== Protein abundance in swim-up motile human sperm (rows 1–275 of 4960) ==

Ejaculates from healthy adult donors were liquefied, and motile sperm were separated from seminal plasma, somatic cells and immotile cells by swim-up into a bicarbonate-containing tubal-fluid medium. The cells were lysed in concentrated SDS and digested, and the peptides were fractionated offline before mass spectrometry. Protein amounts are estimated with iBAQ, which approximates relative molar abundance. The study asked which transporters, channels and enzymes control intracellular pH and bicarbonate in human sperm. Contrary to the usual account, it did not detect the bicarbonate channels and transporters commonly invoked, such as CFTR, ENaC, SLC4A4 and SLC26A6, even with sensitive targeted assays. It concluded that bicarbonate is instead produced by CO2 diffusing into the cell.

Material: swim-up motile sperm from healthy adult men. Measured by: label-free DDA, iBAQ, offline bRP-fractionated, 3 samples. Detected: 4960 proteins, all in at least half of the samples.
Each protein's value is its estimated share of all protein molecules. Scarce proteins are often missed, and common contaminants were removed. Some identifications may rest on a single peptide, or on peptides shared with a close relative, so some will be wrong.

1. Histone H4 (H4C1) — 3.8%
2. Histone H2B type 1-A (H2BC1) — 2.5%
3. Phospholipid hydroperoxide glutathione peroxidase GPX4 (GPX4) — 2.1%
4. Histone H3.2 (H3C15/H3-4/H3-3A/…) — 2.1%
5. Outer dense fiber protein 1 (ODF1) — 1.9%
6. Tubulin beta-4B chain (TUBB4B) — 1.7%
7. Histone H2A type 1-J (H2AC14/H2AC12/H2AJ/…) — 1.6%
8. A-kinase anchor protein 4 (AKAP4) — 1.3%
9. Glyceraldehyde-3-phosphate dehydrogenase, testis-specific (GAPDHS) — 1.1%
10. Tubulin alpha-3D chain (TUBA3D/TUBA3C/TUBA3E) — 1.1%
11. Sperm protein associated with the nucleus on the X chromosome B1 (SPANXB1) — 1.1%
12. Ubiquitin-ribosomal protein eS31 fusion protein (RPS27A) — 0.95%
13. Outer dense fiber protein 2 (ODF2) — 0.88%
14. Glutathione S-transferase Mu 3 (GSTM3) — 0.81%
15. A-kinase anchor protein 3 (AKAP3) — 0.75%
16. Acrosin (ACR) — 0.65%
17. Ras-related protein Rab-2A (RAB2A) — 0.65%
18. Acrosomal protein SP-10 (ACRV1) — 0.62%
19. Fructose-bisphosphate aldolase A (ALDOA) — 0.61%
20. Phosphoglycerate kinase 2 (PGK2) — 0.6%
21. Heat shock-related 70 kDa protein 2 (HSPA2) — 0.58%
22. Non-selective voltage-gated ion channel VDAC2 (VDAC2) — 0.58%
23. Triosephosphate isomerase (TPI1) — 0.58%
24. Non-selective voltage-gated ion channel VDAC3 (VDAC3) — 0.55%
25. L-lactate dehydrogenase C chain (LDHC) — 0.55%
26. Calmodulin-3 (CALM3/CALM2/CALM1) — 0.5%
27. Sperm microtubule inner protein 6 (SPMIP6) — 0.48%
28. Alpha-enolase (ENO1) — 0.47%
29. Protein MENT (MENT) — 0.46%
30. Malate dehydrogenase, mitochondrial (MDH2) — 0.45%
31. Sperm acrosome membrane-associated protein 3 (SPACA3) — 0.45%
32. Endoplasmic reticulum chaperone BiP (HSPA5) — 0.44%
33. Pyruvate kinase PKM (PKM) — 0.42%
34. Cytochrome c (CYCS) — 0.42%
35. Ropporin-1A (ROPN1) — 0.39%
36. Sperm acrosome membrane-associated protein 1 (SPACA1) — 0.39%
37. Mitochondrial carrier homolog 2 (MTCH2) — 0.37%
38. Actin, cytoplasmic 2 (ACTG1) — 0.37%
39. Glutamine synthetase (GLUL) — 0.35%
40. Heat shock protein HSP 90-beta (HSP90AB1) — 0.34%
41. 10 kDa heat shock protein, mitochondrial (HSPE1) — 0.34%
42. Sperm acrosome membrane-associated protein 4 (SPACA4) — 0.34%
43. Solute carrier family 2, facilitated glucose transporter member 14 (SLC2A14) — 0.33%
44. Zona pellucida-binding protein 1 (ZPBP) — 0.32%
45. Glyceraldehyde-3-phosphate dehydrogenase (GAPDH) — 0.32%
46. Saccharopine dehydrogenase-like oxidoreductase (SCCPDH) — 0.31%
47. Sperm protein associated with the nucleus on the X chromosome C (SPANXC/SPANXD) — 0.31%
48. Isoaspartyl peptidase/L-asparaginase (ASRGL1) — 0.3%
49. ATP synthase F(1) complex subunit beta, mitochondrial (ATP5F1B) — 0.29%
50. Sperm acrosome developmental regulator (SPACDR) — 0.29%
51. Heat shock protein HSP 90-alpha (HSP90AA1) — 0.28%
52. Acrosin-binding protein (ACRBP) — 0.28%
53. Acetyl-CoA acetyltransferase, mitochondrial (ACAT1) — 0.28%
54. Testis-specific H1 histone (H1-7) — 0.27%
55. ATP synthase F(1) complex subunit alpha, mitochondrial (ATP5F1A) — 0.27%
56. Clusterin (CLU) — 0.26%
57. ADP/ATP translocase 4 (SLC25A31) — 0.26%
58. 2,4-dienoyl-CoA reductase [(3E)-enoyl-CoA-producing], mitochondrial (DECR1) — 0.26%
59. Parkinson disease protein 7 (PARK7) — 0.25%
60. Transmembrane protein 89 (TMEM89) — 0.25%
61. Protein FAM209B (FAM209B) — 0.25%
62. L-lactate dehydrogenase A-like 6B (LDHAL6B) — 0.25%
63. Cytochrome c oxidase subunit 4 isoform 1, mitochondrial (COX4I1) — 0.24%
64. Calcium-binding tyrosine phosphorylation-regulated protein (CABYR) — 0.24%
65. Trifunctional enzyme subunit beta, mitochondrial (HADHB) — 0.24%
66. Carbonic anhydrase 2 (CA2) — 0.23%
67. Single-stranded DNA-binding protein, mitochondrial (SSBP1) — 0.23%
68. Hexokinase-1 (HK1) — 0.23%
69. Elongation factor 1-alpha 1 (EEF1A1/EEF1A1P5) — 0.23%
70. Izumo sperm-egg fusion protein 4 (IZUMO4) — 0.23%
71. Glucose-6-phosphate isomerase (GPI) — 0.22%
72. RuvB-like 2 (RUVBL2) — 0.22%
73. Histone H2A.Z (H2AZ1/H2AZ2) — 0.22%
74. Histone H2A-Bbd type 2/3 (H2AB2) — 0.22%
75. Phosphoglycerate mutase 2 (PGAM2) — 0.22%
76. Golgi-associated RAB2 interactor protein 3 (GARIN3) — 0.22%
77. NADH-cytochrome b5 reductase 2 (CYB5R2) — 0.21%
78. Protein disulfide-isomerase A3 (PDIA3) — 0.21%
79. Lysozyme-like protein 4 (LYZL4) — 0.21%
80. Inositol monophosphatase 1 (IMPA1) — 0.21%
81. Endoplasmin (HSP90B1) — 0.21%
82. Proteasome subunit alpha type-3 (PSMA3) — 0.19%
83. Proteasome subunit beta type-1 (PSMB1) — 0.19%
84. Heat shock 70 kDa protein 1-like (HSPA1L) — 0.19%
85. Citrate synthase, mitochondrial (CS) — 0.19%
86. Fatty acid-binding protein 5 (FABP5) — 0.18%
87. Tektin-3 (TEKT3) — 0.18%
88. Proteasome subunit beta type-5 (PSMB5) — 0.18%
89. Fumarate hydratase, mitochondrial (FH) — 0.18%
90. DnaJ homolog subfamily B member 8 (DNAJB8) — 0.18%
91. Calicin (CCIN) — 0.18%
92. 14-3-3 protein zeta/delta (YWHAZ) — 0.18%
93. Cytochrome c oxidase subunit 2 (MT-CO2) — 0.17%
94. Hsc70-interacting protein (ST13/ST13P4/ST13P5) — 0.17%
95. Proteasome subunit alpha type-5 (PSMA5) — 0.17%
96. Proteasome subunit alpha type-1 (PSMA1) — 0.17%
97. Transmembrane and coiled-coil domain-containing protein 2 (TMCO2) — 0.17%
98. Proteasome subunit alpha-type 8 (PSMA8) — 0.17%
99. CD59 glycoprotein (CD59) — 0.17%
100. Glycerol kinase 2 (GK2) — 0.17%
101. Ciliary microtubule associated protein 1A (CIMAP1A) — 0.16%
102. FMR1 neighbor protein (FMR1NB) — 0.16%
103. Proteasome subunit alpha type-6 (PSMA6) — 0.16%
104. GTP-binding nuclear protein Ran (RAN) — 0.16%
105. L-lactate dehydrogenase A chain (LDHA) — 0.16%
106. Trifunctional enzyme subunit alpha, mitochondrial (HADHA) — 0.16%
107. Aspartate aminotransferase, cytoplasmic (GOT1) — 0.16%
108. Probable C-mannosyltransferase DPY19L2 (DPY19L2) — 0.16%
109. Transmembrane protein 190 (TMEM190) — 0.16%
110. Testis-specific gene 10 protein (TSGA10) — 0.15%
111. ATP synthase peripheral stalk subunit d, mitochondrial (ATP5PD) — 0.15%
112. Profilin-3 (PFN3) — 0.15%
113. Synaptophysin-like protein 1 (SYPL1) — 0.15%
114. CDGSH iron-sulfur domain-containing protein 1 (CISD1) — 0.15%
115. Solute carrier family 25 member 3 (SLC25A3) — 0.15%
116. Small ubiquitin-related modifier 2 (SUMO2) — 0.14%
117. RuvB-like 1 (RUVBL1) — 0.14%
118. Transitional endoplasmic reticulum ATPase (VCP) — 0.14%
119. Actin-related protein T2 (ACTRT2) — 0.14%
120. F-actin-capping protein subunit beta (CAPZB) — 0.14%
121. Sperm acrosome-associated protein 9 (SPACA9) — 0.14%
122. Sperm acrosome-associated protein 5 (SPACA5) — 0.14%
123. Peroxiredoxin-6 (PRDX6) — 0.14%
124. Sperm equatorial segment protein 1 (SPESP1) — 0.14%
125. Protein DPCD (DPCD) — 0.14%
126. ATP-dependent 6-phosphofructokinase, platelet type (PFKP) — 0.14%
127. cAMP-dependent protein kinase type II-alpha regulatory subunit (PRKAR2A) — 0.14%
128. Long-chain-fatty-acid--CoA ligase 1 (ACSL1) — 0.14%
129. IQ domain-containing protein N (IQCN) — 0.13%
130. Proteasome subunit alpha type-4 (PSMA4) — 0.13%
131. Superoxide dismutase [Cu-Zn] (SOD1) — 0.13%
132. Succinate dehydrogenase [ubiquinone] flavoprotein subunit, mitochondrial (SDHA) — 0.13%
133. Transmembrane protein 205 (TMEM205) — 0.13%
134. Peroxiredoxin-5, mitochondrial (PRDX5) — 0.13%
135. Gamma-glutamyl hydrolase (GGH) — 0.13%
136. Actin-related protein T3 (ACTRT3) — 0.13%
137. T-complex protein 1 subunit alpha (TCP1) — 0.13%
138. ATP synthase F(0) complex subunit k, mitochondrial (ATP5MK) — 0.13%
139. Tektin-2 (TEKT2) — 0.13%
140. cAMP-dependent protein kinase type I-alpha regulatory subunit (PRKAR1A) — 0.13%
141. Phosphatidylethanolamine-binding protein 1 (PEBP1) — 0.13%
142. Proteasome subunit beta type-4 (PSMB4) — 0.13%
143. Aconitate hydratase, mitochondrial (ACO2) — 0.13%
144. Tektin-4 (TEKT4) — 0.13%
145. Proteasome subunit beta type-6 (PSMB6) — 0.12%
146. Histone H1t (H1-6) — 0.12%
147. Leucine-rich repeat-containing protein 37B (LRRC37B) — 0.12%
148. Glutathione S-transferase omega-2 (GSTO2) — 0.12%
149. Acyl-coenzyme A thioesterase 13 (ACOT13) — 0.12%
150. Vesicle-associated membrane protein 3 (VAMP3) — 0.12%
151. Four and a half LIM domains protein 1 (FHL1) — 0.12%
152. Cysteine-rich secretory protein 2 (CRISP2) — 0.12%
153. Sorbitol dehydrogenase (SORD) — 0.12%
154. Heat shock protein beta-1 (HSPB1) — 0.12%
155. Fascin-3 (FSCN3) — 0.12%
156. Proteasome subunit beta type-3 (PSMB3) — 0.11%
157. Adenylate kinase isoenzyme 1 (AK1) — 0.11%
158. cAMP-dependent protein kinase catalytic subunit alpha (PRKACA) — 0.11%
159. T-complex protein 1 subunit theta (CCT8) — 0.11%
160. Armadillo repeat-containing protein 12 (ARMC12) — 0.11%
161. 60 kDa heat shock protein, mitochondrial (HSPD1) — 0.11%
162. Dihydrolipoyl dehydrogenase, mitochondrial (DLD) — 0.11%
163. Cathelicidin antimicrobial peptide (CAMP) — 0.11%
164. Elongation factor 1-gamma (EEF1G) — 0.11%
165. Spermatid maturation protein 1 (SPEM1) — 0.11%
166. Translin (TSN) — 0.11%
167. Proteasome subunit beta type-2 (PSMB2) — 0.11%
168. Ciliary microtubule inner protein 2A (CIMIP2A) — 0.11%
169. Testis-expressed protein 101 (TEX101) — 0.11%
170. Tektin-5 (TEKT5) — 0.11%
171. Actin-like protein 7A (ACTL7A) — 0.11%
172. Lysozyme-like protein 2 (LYZL2) — 0.11%
173. Mesencephalic astrocyte-derived neurotrophic factor (MANF) — 0.11%
174. Pyruvate dehydrogenase E1 component subunit beta, mitochondrial (PDHB) — 0.1%
175. Myeloid leukemia factor 1 (MLF1) — 0.1%
176. ATP synthase peripheral stalk subunit OSCP, mitochondrial (ATP5PO) — 0.1%
177. Calreticulin (CALR) — 0.1%
178. Heat shock 70 kDa protein 1B (HSPA1B/HSPA1A) — 0.1%
179. Creatine kinase B-type (CKB) — 0.1%
180. Pyruvate dehydrogenase E1 component subunit alpha, testis-specific form, mitochondrial (PDHA2) — 0.1%
181. ADP-ribosylation factor 1 (ARF1/ARF3) — 0.1%
182. T-complex protein 1 subunit gamma (CCT3) — 0.1%
183. ATP synthase F(1) complex subunit gamma, mitochondrial (ATP5F1C) — 0.1%
184. ATP synthase F(0) complex subunit e, mitochondrial (ATP5ME) — 0.1%
185. Late cornified envelope-like proline-rich protein 1 (LELP1) — 0.1%
186. Cytochrome b-c1 complex subunit 2, mitochondrial (UQCRC2) — 0.1%
187. Ergosterol biosynthetic protein 28 homolog (ERG28) — 0.1%
188. Fructose-bisphosphate aldolase C (ALDOC) — 0.1%
189. Parkin coregulated gene protein (PACRG) — 0.099%
190. ADP/ATP translocase 2 (SLC25A5) — 0.098%
191. Solute carrier family 2, facilitated glucose transporter member 5 (SLC2A5) — 0.097%
192. T-complex protein 1 subunit epsilon (CCT5) — 0.097%
193. Peroxiredoxin-1 (PRDX1) — 0.097%
194. Sodium/potassium-transporting ATPase subunit beta-3 (ATP1B3) — 0.096%
195. T-complex protein 1 subunit eta (CCT7) — 0.095%
196. Dihydropyrimidinase-related protein 5 (DPYSL5) — 0.095%
197. Stabilizer of axonemal microtubules 1 (SAXO1) — 0.095%
198. Medium-chain specific acyl-CoA dehydrogenase, mitochondrial (ACADM) — 0.094%
199. L-amino-acid oxidase (IL4I1) — 0.094%
200. Regulator of chromosome condensation (RCC1) — 0.094%
201. Peptidyl-prolyl cis-trans isomerase A (PPIA) — 0.092%
202. 6-phosphogluconate dehydrogenase, decarboxylating (PGD) — 0.091%
203. Electron transfer flavoprotein subunit beta (ETFB) — 0.09%
204. Cytosol aminopeptidase (LAP3) — 0.09%
205. Glycerol kinase (GK) — 0.089%
206. T-complex protein 1 subunit delta (CCT4) — 0.089%
207. Cytochrome b-c1 complex subunit 9 (UQCR10) — 0.088%
208. Protamine-2 (PRM2) — 0.088%
209. Large ribosomal subunit protein eL18 (RPL18) — 0.087%
210. Neutrophil defensin 3 (DEFA3/DEFA1) — 0.087%
211. Vesicle-associated membrane protein-associated protein A (VAPA) — 0.087%
212. Elongation factor 2 (EEF2) — 0.086%
213. Malate dehydrogenase, cytoplasmic (MDH1) — 0.086%
214. Serine/threonine-protein phosphatase PP1-alpha catalytic subunit (PPP1CA) — 0.085%
215. 5'-deoxynucleotidase HDDC2 (HDDC2) — 0.085%
216. Cilia- and flagella-associated protein 20 (CFAP20) — 0.085%
217. Prostate-specific antigen (KLK3) — 0.084%
218. T-complex protein 1 subunit beta (CCT2) — 0.084%
219. Aquaporin-5 (AQP5) — 0.084%
220. Axonemal dynein light intermediate polypeptide 1 (DNALI1) — 0.084%
221. Cytochrome b-c1 complex subunit 1, mitochondrial (UQCRC1) — 0.084%
222. Sperm surface protein Sp17 (SPA17) — 0.084%
223. Rab GDP dissociation inhibitor beta (GDI2) — 0.083%
224. Proteasome subunit beta type-7 (PSMB7) — 0.083%
225. Profilin-1 (PFN1) — 0.083%
226. Cytochrome c oxidase subunit 6C (COX6C) — 0.082%
227. ATP synthase F(0) complex subunit a (MT-ATP6) — 0.082%
228. Elongin-C (ELOC) — 0.081%
229. FUN14 domain-containing protein 2 (FUNDC2) — 0.081%
230. Hypoxanthine-guanine phosphoribosyltransferase (HPRT1) — 0.08%
231. Tubulin polymerization-promoting protein family member 2 (TPPP2) — 0.08%
232. Mitochondria-eating protein (SPATA18) — 0.08%
233. Cofilin-1 (CFL1) — 0.078%
234. Cytochrome b-c1 complex subunit 7 (UQCRB) — 0.078%
235. Phospholipase A2, membrane associated (PLA2G2A) — 0.078%
236. Deoxyguanosine kinase, mitochondrial (DGUOK) — 0.078%
237. Peroxiredoxin-4 (PRDX4) — 0.078%
238. Histone H2B type 1-M (H2BC14/H2BC15/H2BC9/…) — 0.078%
239. Rho GDP-dissociation inhibitor 1 (ARHGDIA) — 0.078%
240. Dihydrolipoyllysine-residue acetyltransferase component of pyruvate dehydrogenase complex, mitochondrial (DLAT) — 0.077%
241. Annexin A1 (ANXA1) — 0.076%
242. Radial spoke head protein 9 homolog (RSPH9) — 0.075%
243. Leucine-rich repeat-containing protein 37A2 (LRRC37A2) — 0.075%
244. 14-3-3 protein epsilon (YWHAE) — 0.075%
245. Prostatic acid phosphatase (ACP3) — 0.073%
246. 4-trimethylaminobutyraldehyde dehydrogenase (ALDH9A1) — 0.073%
247. Short-chain specific acyl-CoA dehydrogenase, mitochondrial (ACADS) — 0.073%
248. Membrane cofactor protein (CD46) — 0.073%
249. Cysteine-rich secretory protein 1 (CRISP1) — 0.072%
250. Sodium/potassium-transporting ATPase subunit alpha-4 (ATP1A4) — 0.072%
251. Protein-L-isoaspartate(D-aspartate) O-methyltransferase (PCMT1) — 0.072%
252. Aspartate aminotransferase, mitochondrial (GOT2) — 0.071%
253. Mitochondrial pyruvate carrier 2 (MPC2) — 0.071%
254. Inactive serine protease 54 (PRSS54) — 0.071%
255. Protein phosphatase 1 regulatory subunit 7 (PPP1R7) — 0.071%
256. Mitochondrial dicarboxylate carrier (SLC25A10) — 0.071%
257. Cilia- and flagella-associated protein 52 (CFAP52) — 0.071%
258. Ferritin, mitochondrial (FTMT) — 0.07%
259. Zona pellucida-binding protein 2 (ZPBP2) — 0.069%
260. Neutrophil gelatinase-associated lipocalin (LCN2) — 0.069%
261. ATP synthase F(0) complex subunit g, mitochondrial (ATP5MG) — 0.069%
262. Nuclear pore membrane glycoprotein 210-like (NUP210L) — 0.069%
263. Antileukoproteinase (SLPI) — 0.068%
264. Large ribosomal subunit protein P2 (RPLP2) — 0.068%
265. ATP synthase subunit epsilon-like protein, mitochondrial (ATP5F1EP2/ATP5F1E) — 0.067%
266. Casein kinase II subunit beta (CSNK2B) — 0.065%
267. Cullin-associated NEDD8-dissociated protein 1 (CAND1) — 0.065%
268. Protein FAM209A (FAM209A) — 0.065%
269. Cytochrome b-c1 complex subunit 8 (UQCRQ) — 0.064%
270. Equatorin (EQTN) — 0.063%
271. Prostate and testis expressed protein 1 (PATE1) — 0.063%
272. Palmitoyl-protein thioesterase ABHD10, mitochondrial (ABHD10) — 0.063%
273. Serpin B6 (SERPINB6) — 0.062%
274. Small ribosomal subunit protein uS10 (RPS20) — 0.062%
275. Succinyl-CoA:3-ketoacid coenzyme A transferase 1, mitochondrial (OXCT1) — 0.062%

The most abundant proteins are largely sperm- or testis-specific: outer dense fibre and fibrous sheath components (ODF1, ODF2, AKAP4, AKAP3), testis-specific glycolytic isozymes (GAPDHS, PGK2, LDHC), and acrosomal proteins such as acrosin, SP-10 and the SPACA family. Histones rank at the top, consistent with the fraction of histone-bound chromatin that mature human sperm keep alongside protamines, and GPX4, a structural component of the midpiece mitochondrial sheath, is also among the most abundant. Some proteins from seminal fluid that stick to the sperm surface can persist through swim-up.